# Danio rerio adka – Adenosine kinase [Q6P3J9]

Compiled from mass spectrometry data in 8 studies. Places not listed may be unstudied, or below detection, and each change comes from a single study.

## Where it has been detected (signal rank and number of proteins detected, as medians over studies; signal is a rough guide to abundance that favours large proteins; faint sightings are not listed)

- liver | rank 220 of 700 (1 study)
- gut | rank 300 of 480 (1 study)
- gastrointestinal tract | rank 760 of 1700 (1 study)
- larval trunk | rank 1400 of 5700 (1 study)
- endothelial cells | rank 970 of 2000 (1 study)
- atrium | rank 1700 of 5300 (1 study)
- ventricle | rank 1800 of 5000 (1 study)
- sperm | rank 1900 of 4700 (1 study)
- PAC2 cells | rank 2400 of 6400 (1 study)

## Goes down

- zebrafish PAC2 embryonic cell line cultured cells; day 28 (late stationary phase) vs day 4 (early exponential phase): 2.3-fold (n=3)
- zebrafish PAC2 embryonic cell line cultured cells; day 18 (early stationary phase) vs day 7 (mid-exponential phase): 1.6-fold (n=3)